**HCG40889, isoform CRA_b (hCG_40889), Homo sapiens**

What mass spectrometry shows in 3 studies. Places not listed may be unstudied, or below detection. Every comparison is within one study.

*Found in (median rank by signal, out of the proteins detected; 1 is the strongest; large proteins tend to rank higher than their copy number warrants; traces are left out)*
- mitral valve [rank 27 of 780 (1 study)]
- liver perfusate [rank 48 of 170 (1 study)]

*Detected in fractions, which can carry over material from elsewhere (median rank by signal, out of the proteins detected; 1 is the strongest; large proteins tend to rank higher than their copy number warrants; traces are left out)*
- RPE-1 cells, culture medium [rank 16 of 410 (1 study)]